== Glucose-6-phosphate 1-dehydrogenase (g6pd) in Xenopus tropicalis [Q28DI9] ==

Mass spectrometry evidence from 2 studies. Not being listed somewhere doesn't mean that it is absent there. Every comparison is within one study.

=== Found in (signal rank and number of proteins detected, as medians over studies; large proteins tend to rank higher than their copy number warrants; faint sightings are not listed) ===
- toe tip; rank 280 of 2300 (1 study)
- toe tip with claw; rank 330 of 2100 (1 study)
- back skin; rank 350 of 2100 (1 study)

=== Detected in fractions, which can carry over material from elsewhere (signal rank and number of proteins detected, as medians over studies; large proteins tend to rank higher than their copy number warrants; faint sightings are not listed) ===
- skin, stratum corneum; rank 170 of 1200 (1 study)